Title: Caenorhabditis elegans clik-3 – CaLponIn-liKe proteins

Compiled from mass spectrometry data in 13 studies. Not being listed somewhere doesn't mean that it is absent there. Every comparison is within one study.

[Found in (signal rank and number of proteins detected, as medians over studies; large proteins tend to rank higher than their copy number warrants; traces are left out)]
whole organism  #630 of 3400 (4 studies, 120 to 1800)
whole animal  #1200 of 4700 (4 studies, 580 to 2100)
adult worm  #890 of 2100 (1 study)
L4 larva  #890 of 1700 (1 study)
young adult  #2200 of 4900 (1 study)

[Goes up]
whole 4-day-old adult Caenorhabditis elegans EG1285 unc-47p::GFP GABAergic reporter worms | 200 µg/mL silica nanoparticles vs water mock control | 2.9x (n=6)

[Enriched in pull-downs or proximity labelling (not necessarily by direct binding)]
streptavidin pull-downs of biotinylated proteins from whole Caenorhabditis elegans animals | DAF-16::TurboID pull-down vs control line pull-down, wild-type background | 58x (n=3)
streptavidin pull-downs of biotinylated proteins from whole Caenorhabditis elegans animals | DAF-16::TurboID pull-down in daf-2(e1370) vs control line pull-down | 40x (n=3)
TurboID proximity-labelling pull-downs from adult Caenorhabditis elegans | TurboID::PRG-1 pull-down vs TurboID::PIE-1 3'UTR control | 2.4x (n=3)